# Lvrn Aminopeptidase Q in Mus musculus

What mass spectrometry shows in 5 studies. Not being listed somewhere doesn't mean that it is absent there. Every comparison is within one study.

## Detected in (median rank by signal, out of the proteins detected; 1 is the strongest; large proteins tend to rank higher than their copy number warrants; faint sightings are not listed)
rectus femoris muscle  #1500 of 2700 (1 study)
gonadal adipose tissue  #4100 of 6400 (1 study)

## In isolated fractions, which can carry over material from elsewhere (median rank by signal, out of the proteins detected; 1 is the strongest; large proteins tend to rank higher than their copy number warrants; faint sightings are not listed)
gonadal white adipocytes, culture medium  #1300 of 6900 (1 study)

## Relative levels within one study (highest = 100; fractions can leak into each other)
sciatic nerve 100

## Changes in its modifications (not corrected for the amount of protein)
T70 O-GalNAc glycosylation (Q2KHK3): Galnt3 knockout vs wild type [submandibular gland of six-month-old male mice]: 1.9-fold lower (n=2)
T76 O-GalNAc glycosylation (Q2KHK3): Galnt3 knockout vs wild type [submandibular gland of six-month-old male mice]: 1.4-fold lower (n=2)